**TG 18:1_18:1_24:5**

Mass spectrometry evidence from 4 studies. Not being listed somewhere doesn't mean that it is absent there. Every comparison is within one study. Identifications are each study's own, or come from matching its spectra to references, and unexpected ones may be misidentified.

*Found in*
- liver (Mus musculus)	2 studies
- blood plasma (Mus musculus)	1 study
- brain (Mus musculus)	1 study

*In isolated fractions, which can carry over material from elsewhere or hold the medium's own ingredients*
- skeletal muscle, mitochondria (Mus musculus)	1 study

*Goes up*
- liver of adult female C57BL/6J mice fed a high-fat diet; ethanol gavage vs saline gavage, both on a high-fat diet: 2.2× (n=7)